# Tb927.9.2075, hypothetical protein in Trypanosoma brucei

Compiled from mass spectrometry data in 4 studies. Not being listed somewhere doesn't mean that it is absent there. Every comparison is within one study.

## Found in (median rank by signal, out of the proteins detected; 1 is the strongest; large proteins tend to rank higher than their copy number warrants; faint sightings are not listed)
  bloodstream form; no. 1500 of 3900 (1 study)
  cultured cells; no. 2300 of 3700 (3 studies, 710 to 2500)

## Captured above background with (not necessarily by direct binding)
  CARP3-BirA* proximity labelling vs control — streptavidin pull-downs from Trypanosoma brucei bloodstream forms — quantified only in CARP3-BirA* (n=3)